Title: gfpt1 (glutamine--fructose-6-phosphate transaminase (isomerizing)), Danio rerio

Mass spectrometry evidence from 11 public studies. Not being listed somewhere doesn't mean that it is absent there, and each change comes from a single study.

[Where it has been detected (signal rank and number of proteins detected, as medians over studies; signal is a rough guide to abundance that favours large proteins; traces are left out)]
* sperm	#320 of 4700 (1 study)
* PAC2 cells	#630 of 6400 (1 study)
* embryo	#320 of 1500 (3 studies, 290 to 540)
* liver	#1400 of 5200 (1 study)
* gastrointestinal tract	#880 of 1700 (1 study)
* larval trunk	#1900 of 5700 (1 study)
* endothelial cells	#1100 of 2000 (1 study)
* atrium	#1900 of 5300 (1 study)
* ventricle	#2400 of 5000 (1 study)

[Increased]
* bbs1 knockout vs wild type — whole eyes of adult zebrafish — 2.8-fold (n=4)